PA14_57930 – Lipopolysaccharide export system ATP-binding protein LptB in Pseudomonas aeruginosa

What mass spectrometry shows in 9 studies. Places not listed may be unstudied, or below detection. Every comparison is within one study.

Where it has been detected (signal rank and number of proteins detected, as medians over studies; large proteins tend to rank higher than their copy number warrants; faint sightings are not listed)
- cultured cells  rank 670 of 2500 (8 studies, middle half 570 to 930)

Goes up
- SsoPox W263I lactonase vs inactive SsoPox 5A8, in Pseudomonas aeruginosa PA14 cultures: 3.1× (n=4)
- SsoPox W263I plus GcL lactonases vs inactive SsoPox 5A8, in Pseudomonas aeruginosa PA14 cultures: 3.2× (n=4)